SAOUHSC_02751, Carboxylic ester hydrolase in Staphylococcus aureus

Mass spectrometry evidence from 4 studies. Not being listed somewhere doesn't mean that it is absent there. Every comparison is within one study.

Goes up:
Staphylococcus aureus NCTC 8325 cells grown in B medium | sorafenib-resistant isolate (3rd) vs wild type | 2.3x (n=4)
ciprofloxacin-resistant Staphylococcus aureus (strain NCTC 8325 background) | A549 cell infection environment vs TSB medium | 4.5x (n=3)
ciprofloxacin-sensitive Staphylococcus aureus (strain NCTC 8325 background) | A549 cell infection environment vs TSB medium | 2.3x (n=3)
Staphylococcus aureus USA300 JE2 strains grown in Mueller-Hinton broth | monensin-resistant mutant 3 vs susceptible parent strain | 2x (n=2)

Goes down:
ciprofloxacin-resistant Staphylococcus aureus (strain NCTC 8325 background) vs ciprofloxacin-sensitive Staphylococcus aureus (strain NCTC 8325 background) | ciprofloxacin-resistant vs ciprofloxacin-sensitive strain, both in TSB medium | 1.9x (n=3)
Staphylococcus aureus USA300 JE2 strains grown in Mueller-Hinton broth | monensin-resistant mutant 1 vs susceptible parent strain | 1.7x (n=2)
Staphylococcus aureus USA300 JE2 strains grown in Mueller-Hinton broth | monensin-resistant mutant 2 vs susceptible parent strain | 3.7x (n=2)

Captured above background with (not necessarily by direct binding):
probe-labelled lysate of Staphylococcus aureus NCTC 8325 cells, enriched on avidin beads | 10 uM ML293 probe vs DMSO | 9.1x (n=4)
probe-labelled lysate of Staphylococcus aureus NCTC 8325 cells, enriched on avidin beads | 1 uM ML293 probe vs DMSO | 2.6x (n=4)